## Os09g0509000 (Os09g0509000 protein) in Oryza sativa [A0A0P0XPK4]

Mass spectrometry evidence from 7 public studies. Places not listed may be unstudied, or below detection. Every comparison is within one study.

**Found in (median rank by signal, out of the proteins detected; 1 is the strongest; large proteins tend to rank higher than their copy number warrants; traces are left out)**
- shoot (Oryza sativa with Rhizoctonia solani) [rank 1200 of 4300 (1 study)]
- leaf [rank 1600 of 6800 (4 studies, 780 to 2200)]
- shoot [rank 1400 of 4300 (1 study)]
- cultured cells [rank 1300 of 1900 (1 study)]
- seedling [rank 2000 of 4200 (1 study)]
- seed [rank 3300 of 6000 (1 study)]

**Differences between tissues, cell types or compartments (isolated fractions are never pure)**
- Oryza sativa | seed vs leaf | 4.3-fold lower (n=3)